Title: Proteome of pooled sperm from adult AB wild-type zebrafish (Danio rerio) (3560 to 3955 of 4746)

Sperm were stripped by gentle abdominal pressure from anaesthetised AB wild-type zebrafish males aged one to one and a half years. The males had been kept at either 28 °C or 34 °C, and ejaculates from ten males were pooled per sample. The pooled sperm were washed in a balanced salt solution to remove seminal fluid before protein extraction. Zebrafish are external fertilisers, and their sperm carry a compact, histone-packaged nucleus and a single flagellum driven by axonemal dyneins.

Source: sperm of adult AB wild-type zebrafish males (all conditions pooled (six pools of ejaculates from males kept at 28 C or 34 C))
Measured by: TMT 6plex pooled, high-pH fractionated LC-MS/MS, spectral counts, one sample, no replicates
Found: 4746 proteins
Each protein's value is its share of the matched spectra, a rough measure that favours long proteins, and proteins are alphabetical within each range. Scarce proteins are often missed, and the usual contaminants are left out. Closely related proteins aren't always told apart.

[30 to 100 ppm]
acbd7 Acbd7 protein
aclyb ATP-citrate synthase
acot7 Cytosolic acyl coenzyme A thioester hydrolase isoform X1
ada2a Adenosine deaminase 2-A
adipor2 Adiponectin receptor 2
ahcyl1 Adenosylhomocysteinase
ak5 Adenylate kinase 5
akap8l A kinase (PRKA) anchor protein 8-like
akt2 non-specific serine/threonine protein kinase
aldh1l2 10-formyltetrahydrofolate dehydrogenase
amh Anti-Mullerian hormone
anapc4 Anaphase-promoting complex subunit 4
ankrd49 Ankyrin repeat domain 49
ano10 Anoctamin-10
antxr2a Anthrax toxin receptor
anxa6 Annexin
aopep Aminopeptidase O
ap1m3 AP-1 complex subunit mu-1 isoform X1
apaf1 Apoptotic protease-activating factor 1
apodb Apolipoprotein D
arfgap1 ADP-ribosylation factor GTPase-activating protein 1
arhgap17b Rho GTPase-activating protein 17 isoform X1
arhgap35a Rho GTPase-activating protein 35
arhgap45b Rho GTPase-activating protein 45 isoform X1
arhgef16 Rho guanine nucleotide exchange factor 16 isoform X1
arl15a ADP-ribosylation factor-like 15a
armc10 Armadillo repeat-containing 10
armc8 Armadillo repeat-containing protein 8
arrb2a Arrestin, beta 2a
arrdc1a Arrestin domain containing 1a isoform X1
ascc2 Activating signal cointegrator 1 complex subunit 2
atg12 Ubiquitin-like protein ATG12
atox1 Copper transport protein ATOX1
atp6v0a1b V-type proton ATPase subunit a
atxn2 Ataxin-2
avil Advillin
b4galt1l Beta-1,4-galactosyltransferase
babam1 BRISC and BRCA1-A complex member 1
bbs1 Bardet-Biedl syndrome 1
bbs9 Protein PTHB1 isoform X1
bcar1 Breast cancer anti-estrogen resistance protein 1 isoform X1
bckdhbl Branched chain keto acid dehydrogenase E1 subunit beta,-like
bckdk Protein-serine/threonine kinase
bcl10 B-cell lymphoma/leukemia 10 isoform X1
bcl2l13 BCL2-like 13
bco2a Carotenoid-cleaving dioxygenase, mitochondrial
bri3bp Bri3-binding protein
btr18 Bloodthirsty-related gene family, member 18
c1qa Complement C1q subcomponent subunit A precursor
ca5a Carbonic anhydrase
capn7 Calpain-7
casp23 Caspase 23
casp6b.1 Caspase-6
cbx3a Chromobox homolog 3a (HP1 gamma homolog, Drosophila)
cc2d2a Coiled-coil and C2 domain-containing protein 2A isoform X1
ccdc25 Coiled-coil domain-containing protein 25
ccz1 Vacuolar fusion protein CCZ1 homolog
cd74b CD74 molecule, major histocompatibility complex, class II invariant chain b
cdc73 Cell division cycle 73, Paf1/RNA polymerase II complex component, homolog (S. cerevisiae)
cenph Centromere protein H
cenps Centromere protein S
chchd5 Coiled-coil-helix-coiled-coil-helix domain containing 5
chm Rab proteins geranylgeranyltransferase component A
cmpk2 dTMP kinase
cnn3a Calponin
coa1 Cytochrome c oxidase assembly factor 1 homolog isoform X1
coa6 Cytochrome c oxidase assembly factor 6
cog1 Conserved oligomeric Golgi complex subunit 1
coil Coilin
commd1 COMM domain-containing protein 1
commd3 COMM domain-containing protein 3
commd9 COMM domain-containing 9
coq7 5-demethoxyubiquinone hydroxylase, mitochondrial
coq8b Atypical kinase COQ8B, mitochondrial
coq9 Ubiquinone biosynthesis protein
coro2aa Coronin
coro7 Coronin
cpt1ab Carnitine O-palmitoyltransferase 1, liver isoform isoform X1
crot Peroxisomal carnitine O-octanoyltransferase
crybg1a Absent in melanoma 1 protein isoform X1
csnk1g1 Casein kinase I isoform gamma-1
cst14b.2 Cystatin 14b, tandem duplicate 2
ctss2.2 Cathepsin S
cwf19l1 CWF19-like protein 1
cyb5b Cytochrome b5 type B
cyfip2 Cytoplasmic FMR1-interacting protein
cyldl Ubiquitin carboxyl-terminal hydrolase CYLD
cyp46a1.4 Cytochrome P450, family 46, subfamily A, polypeptide 1, tandem duplicate 4 isoform X1
d2hgdh D-2-hydroxyglutarate dehydrogenase, mitochondrial
dad1 Dolichyl-diphosphooligosaccharide--protein glycosyltransferase subunit DAD1
dao.1 D-amino-acid oxidase
dctn3 Dynactin 3 (P22)
ddah2 Dimethylarginine dimethylaminohydrolase 2
ddx3xb RNA helicase
derl1 Derlin
dffa DNAation factor subunit alpha
dhx29 ATP-dependent RNA helicase DHX29
dis3l2 DIS3-like exonuclease 2
dlg3 Disks large homolog 3 isoform X1
dlgap4a Disks large-associated protein 4
dnaaf2 Protein kintoun
dnm1a dynamin GTPase
dnmt1 DNA (cytosine-5)-methyltransferase
dnph1 5-hydroxymethyl-dUMP N-hydrolase
dock2-like Dedicator of cytokinesis protein 2
dph6 Diphthine--ammonia ligase
dpysl5a Collapsin response mediator protein 5.1
dusp23a protein-tyrosine-phosphatase
eefsec Eukaryotic elongation factor, selenocysteine-tRNA-specific
eif2s1a Eukaryotic translation initiation factor 2 subunit 1
eif4eb Eukaryotic translation initiation factor 4E
eif4g2b Eukaryotic translation initiation factor 4 gamma 2
eif4g3b Eukaryotic translation initiation factor 4 gamma 3 isoform X1
eipr1 EARP-interacting protein homolog
eloa Elongin-A
ephb2a receptor protein-tyrosine kinase
eps8l2 EPS8-like 2
ergic3 Endoplasmic reticulum-Golgi intermediate compartment protein 3
esf1 ESF1 homolog
exd3 Exonuclease 3'-5' domain-containing 3
fa20b03 Uncharacterized protein KIAA1143 homolog
fabp2 Fatty acid-binding protein, intestinal isoform X1
fam20b Glycosaminoglycan xylosylkinase
fam228a Protein FAM228B
fam3a FAM3 metabolism-regulating-signaling molecule A
fars2 phenylalanine--tRNA ligase
fbln1 Fibulin-1
fbxo44.1 F-box protein 44
fbxo7 F-box only protein 7
fmo5 Flavin-containing monooxygenase
fthl27 Ferritin
fyna Tyrosine-protein kinase fyna
gak Cyclin-G-associated kinase isoform X1
galnt7 Polypeptide N-acetylgalactosaminyltransferase
gatb Glutamyl-tRNA(Gln) amidotransferase subunit B, mitochondrial
gatc Glutamyl-tRNA(Gln) amidotransferase subunit C, mitochondrial
gbf1 Golgi brefeldin A-resistant guanine nucleotide exchange factor 1
gde1 Glycerophosphodiester phosphodiesterase 1
gfod2 Glucose-fructose oxidoreductase domain-containing protein 2
gfus.1 GDP-L-fucose synthase
gna11b Guanine nucleotide-binding protein subunit alpha
gnl3l FLJ10613-like
golph3b Golgi phosphoprotein 3
grnb Granulin b
gtf2h2 General transcription factor IIH subunit
guk1a guanylate kinase
hdac6 Histone deacetylase 6
hikeshi Protein Hikeshi
hip1 Huntingtin-interacting protein 1
hnrnpc Heterogeneous nuclear ribonucleoprotein C isoform X1
hnrnpl Heterogeneous nuclear ribonucleoprotein L
hnrnpua Heterogeneous nuclear ribonucleoprotein U isoform X1
hsd17b7 3beta-hydroxysteroid 3-dehydrogenase
hspb1 Heat shock protein beta-1
hyls1 Trichohyalin-like isoform X1
hypk Huntingtin-interacting protein K
ifit8 Zgc:123282
ift56 Intraflagellar transport protein 56
il16 Pro-interleukin-16 isoform X1
im:7148473 Uncharacterized protein LOC767645
irf2bp1 Interferon regulatory factor 2-binding protein 1
isca2 Iron-sulfur cluster assembly 2 homolog, mitochondrial
isy1 ISY1-splicing factor homolog
jac11 Natterin-like protein-like
josd2 ubiquitinyl hydrolase 1
kctd14 BTB/POZ domain-containing protein KCTD14
kdm1a Lysine-specific histone demethylase
kras small monomeric GTPase
kti12 Protein KTI12 homolog
l3hypdh trans-L-3-hydroxyproline dehydratase
lage3 EKC/KEOPS complex subunit LAGE3
lancl2 LanC-like protein 2
lcn15 Lipocalin 15
lipea Hormone-sensitive lipase
lmnl3 Lamin L3
LOC100004186 GTPase IMAP family member 8-like
LOC100004427 Serine protease 27-like
LOC100149234 Interferon-induced very large GTPase 1-like
LOC100535144 von Willebrand factor A domain-containing protein 7-like
LOC101882211 Si:rp71-36a1.5
LOC101885094 Collagen alpha-5(IV) chain-like
LOC101885612 SLC35A4 upstream open reading frame protein-like
LOC108181107 Neoverrucotoxin subunit alpha-like
LOC108191530 non-specific serine/threonine protein kinase
LOC110439923 Superoxide dismutase copper chaperone
LOC402879 RING-type E3 ubiquitin transferase
LOC571124 GTPase IMAP family member 4-like isoform X1
LOC571912 TatD DNase domain containing 3-like isoform X1
LOC794952 non-specific serine/threonine protein kinase
lrp13 Low-density lipoprotein receptor-related protein 2
lsm1 U6 snRNA-associated Sm-like protein LSm1
lsm7 LSM7 homolog, U6 small nuclear RNA and mRNA degradation-associated
mad1l1 Mitotic arrest deficient 1-like 1
maip1 M-AAA protease-interacting protein 1, mitochondrial
malt2 Paracaspase
mao Amine oxidase [flavin-containing]
mapk9 Stress-activated protein kinase JNK
marchf5 E3 ubiquitin-protein ligase MARCHF5
masp2 Mannan-binding lectin serine protease 2 precursor
mat1a S-adenosylmethionine synthase
mb Myoglobin
mcee Methylmalonyl CoA epimerase
mhc1uba Major histocompatibility complex class I UBA precursor
micu1 Calcium uptake protein 1, mitochondrial
micu2 Calcium uptake protein 2, mitochondrial
minpp1b Multiple inositol polyphosphate phosphatase 1
mks1 MKS transition zone complex subunit 1
mogs Mannosyl-oligosaccharide glucosidase
mpeg1.3 Macrophage-expressed gene 1 protein
mrpl4 Large ribosomal subunit protein uL4m
mrpl44 Large ribosomal subunit protein mL44
mrrf Mitochondrial ribosome recycling factor
mt Metallothionein-1
mtbp Mdm2-binding protein
mtm1 Myotubularin
mtmr2 Phosphatidylinositol-3,5-bisphosphate 3-phosphatase MTMR2
mtrr Methionine synthase reductase
mylka Myosin light chain kinase, smooth muscle
napbb Beta-soluble NSF attachment protein
napepld N-acyl-phosphatidylethanolamine-hydrolyzing phospholipase D
ncs1a Neuronal calcium sensor 1
ndufab1b Acyl carrier protein
ndufaf3 NADH dehydrogenase [ubiquinone] 1 alpha subcomplex assembly factor 3
ndufaf4 NADH dehydrogenase [ubiquinone] 1 alpha subcomplex assembly factor 4
nemp2 Nuclear envelope integral membrane protein 2
nfkb2 Nuclear factor NF-kappa-B p100 subunit
niban2b Niban apoptosis regulator 2b
nipsnap3a Nipsnap homolog 3A (C. elegans)
nlrx1 NLR family member X1
npm2b Nucleoplasmin
nsmce1 Non-structural maintenance of chromosomes element 1 homolog
nucb2b Nucleobindin 2b
nudt22 Nucleoside diphosphate-linked moiety X motif 22 isoform X1
nxnl2 Nucleoredoxin-like 2
org Oogenesis-related isoform X1
osbpl11 Oxysterol-binding protein
osbpl7 Oxysterol-binding protein
oxr1a Oxidation resistance protein 1
oxsm 3-oxoacyl-[acyl-carrier-protein] synthase
parp4 Poly [ADP-ribose] polymerase
pars2 proline--tRNA ligase
pcmtd1 Protein-L-isoaspartate O-methyltransferase domain-containing protein 1
pdf Peptide deformylase
pecr Peroxisomal trans-2-enoyl-CoA reductase
pex11b Peroxisomal biogenesis factor 11 beta
phf5a MCG1346-like protein
phyhd1 Phytanoyl-CoA dioxygenase domain-containing protein 1
pik3cb phosphatidylinositol-4,5-bisphosphate 3-kinase
pin1 Peptidyl-prolyl cis-trans isomerase
pkmyt1 non-specific serine/threonine protein kinase
pla2g7 Platelet-activating factor acetylhydrolase
pmpcb Mitochondrial-processing peptidase subunit beta
pole DNA polymerase epsilon catalytic subunit
pole4 DNA polymerase epsilon subunit 4 isoform X1
polr2eb DNA-directed RNA polymerase II subunit E
polr2j DNA-directed RNA polymerase II subunit RPB11-a
ppcdc Phosphopantothenoylcysteine decarboxylase
ppcs Phosphopantothenate--cysteine ligase
ppm1ab Protein phosphatase 1A
ppp2cb Serine/threonine-protein phosphatase
ppp2r2aa Serine/threonine-protein phosphatase 2A 55 kDa regulatory subunit B
prkab1b 5'-AMP-activated protein kinase subunit beta-1
prkacaa cAMP-dependent protein kinase catalytic subunit alpha
prkcbb Protein kinase C beta type
prmt3 Prmt3 protein
psma6a Proteasome subunit alpha type
psme3ip1 Protein FAM192A isoform X1
ptgfrna Prostaglandin F2 receptor inhibitor
ptpn2a Tyrosine-protein phosphatase non-receptor type
ptprf Receptor-type tyrosine-protein phosphatase F
ptx3a Novel protein similar to vertebrate pentaxin-related
pus1 Pseudouridine synthase 1
pus10 tRNA pseudouridine(55) synthase
Q0P3X7 Synaptic plasticity regulator PANTS
rab20 RAB20, member RAS oncogene family
rab34a RAB34, member RAS oncogene family
rab38a Ras-related protein Rab
rab3aa Ras-related protein Rab-3
rab5b RAB5B, member RAS oncogene family
rabgap1 Rab GTPase-activating protein 1 isoform X1
rad21l1 RAD21 cohesin complex component like 1 isoform X1
ranbp9 Ran-binding protein 9
rbck1 RanBP-type and C3HC4-type zinc finger-containing protein 1
rbm12 RNA binding motif protein 12
rbm15 RNA-binding motif protein 15
rbm4.2 RNA binding motif protein 4 like
rel Proto-oncogene c-Rel
reps1 RalBP1-associated Eps domain-containing protein 1 isoform X1
rnf114 E3 ubiquitin-protein ligase RNF114
rnls Renalase
rpl29 60S ribosomal protein L29
rpp30 Ribonuclease P protein subunit p30
rps17 Small ribosomal subunit protein eS17
rps6ka4 Ribosomal protein S6 kinase
rragcb Ras-related GTP-binding protein
saal1 Protein saal1
scp2a Sterol carrier protein 2
scyl1 N-terminal kinase-like protein
sdr16c5a Epidermal retinal dehydrogenase 2
sel1l Protein sel-1 homolog 1 precursor
sf3a1 Splicing factor 3a, subunit 1
sfxn1 Sidoreflexin
sfxn5b Sidoreflexin
si:ch211-114l13.9 Si:ch211-114l13.9
si:ch211-133n4.9 Endonuclease domain-containing 1 protein
si:ch211-183d21.1 Si:ch211-183d21.1
si:ch211-1a19.3 Rho GTPase-activating protein gacN
si:ch211-200p22.4 Phosphatidylinositol-binding clathrin assembly protein isoform X1
si:ch73-174h16.5 WD repeat-containing protein 97
si:ch73-237c6.1 Complement factor properdin isoform X1
si:dkey-11e23.9 Rho GTPase-activating protein 1 isoform X1
si:dkey-182g1.2 Uncharacterized protein si:dkey-182g1.2 isoform X2
si:dkey-187j14.4 Si:dkey-187j14.4
si:dkey-19e4.5 peptidyl-tRNA hydrolase
si:dkey-222p3.1 Uncharacterized protein LOC100007529 precursor
si:dkeyp-69e1.8 Si:dkeyp-69e1.8
si:dz211o13.10 Thymidylyltransferase
si:rp71-36a1.3 Uncharacterized protein si:rp71-36a1.3
slc25a25b Calcium-binding mitochondrial carrier protein SCaMC-2-B
slc27a6 Long-chain-fatty-acid--CoA ligase
smarca4a Brahma protein-like protein 1
snx5 Sorting nexin
sod3a Extracellular superoxide dismutase
spaca4l Sperm acrosome membrane-associated protein 4
sphk2 Sphingosine kinase 2
spint1b Serine peptidase inhibitor, Kunitz type 1 b precursor
srpra SRP receptor subunit alpha
srrm2 Serine/arginine repetitive matrix 2
srrt Serrate RNA effector molecule homolog
srsf6a Serine/arginine-rich splicing factor 6a isoform X1
srsf9 Serine and arginine-rich-splicing factor 9
ssr3 Translocon-associated protein subunit gamma
ssu72 RNA polymerase II subunit A C-terminal domain phosphatase SSU72
stap2a Novel protein (Zgc:63913)
stard14 START domain containing 10
stat5a Signal transducer and activator of transcription
stau2 Double-stranded RNA-binding protein Staufen homolog 2
stmn1a Stathmin
sult2st1 Sulfotransferase
sumf2 Sulfatase-modifying factor 2
taco1 Translational activator of cytochrome c oxidase 1-like
tap2t Antigen peptide transporter 2-like isoform X1
tarbp1 Probable methyltransferase TARBP1 isoform X1
tbc1d24 TBC1 domain family member 24
tbcc Tubulin folding cofactor C
tbk1 Serine/threonine-protein kinase TBK1
tbl1xr1a F-box-like/WD repeat-containing protein TBL1XR1 isoform X1
tcerg1b Transcription elongation regulator 1 isoform X1
tcn2 Transcobalamin II
thbs4a Thrombospondin 4a
thnsl2 Threonine synthase-like 2
thoc3 THO complex 3
thoc6 THO complex subunit 6 homolog
tln2b Talin-2
tmed1b Transmembrane emp24 domain-containing protein 1
tmem209 Transmembrane protein 209
tmem256 Transmembrane protein 256
tmpob Thymopoietin b
tom1l2 TOM1-like protein 2 isoform X1
tomm7 Mitochondrial import receptor subunit TOM7 homolog
tp53rk non-specific serine/threonine protein kinase
tpcn1 Two pore calcium channel protein 1 isoform X1
tpk2 Si:dkey-6n6.2
tprkb EKC/KEOPS complex subunit TPRKB
trappc12 Trafficking protein particle complex subunit 12
trappc6b Trafficking protein particle complex subunit 6b
trim33 E3 ubiquitin-protein ligase TRIM33
trim35-28 Tripartite motif containing 35-28
tsg101b Tumor susceptibility 101b
tspan34b Tetraspanin
tstd1 Thiosulfate sulfurtransferase/rhodanese-like domain-containing protein 1 isoform X2
ttc5 Tetratricopeptide repeat domain 5
tubgcp4 Gamma-tubulin complex component
twf1b Twinfilin-1
ube2d1b E2 ubiquitin-conjugating enzyme
ube2h E2 ubiquitin-conjugating enzyme
ugt2b6 UDP-glucuronosyltransferase
unc45a Unc-45 homolog A (C. elegans)
urahb 5-hydroxyisourate hydrolase
usp15 Ubiquitin carboxyl-terminal hydrolase 15
utp20 Small subunit processome component 20 homolog
utp4 U3 small nucleolar RNA-associated protein 4 homolog isoform X1
vipas39 Spermatogenesis-defective protein 39 homolog
vsnl1a Visinin-like protein 1
vwa10.1 von Willebrand factor A domain-containing 10, tandem duplicate 1
wdr11 WD repeat-containing protein 11
wdr12 Ribosome biogenesis protein wdr12
wdr17 WD repeat-containing protein 17 isoform X1
wdr26a WD repeat-containing protein 26
wu:fj17a06 Uncharacterized protein LOC100006550 precursor
xpo4 Exportin-4
ywhag1 14-3-3 protein gamma-1
zgc:101569 Uncharacterized protein LOC449822 isoform 1
zgc:136908 vesicle-fusing ATPase
zgc:153317 Normal mucosa of esophagus-specific gene 1 protein
zmym4.2 Uncharacterized protein isoform X1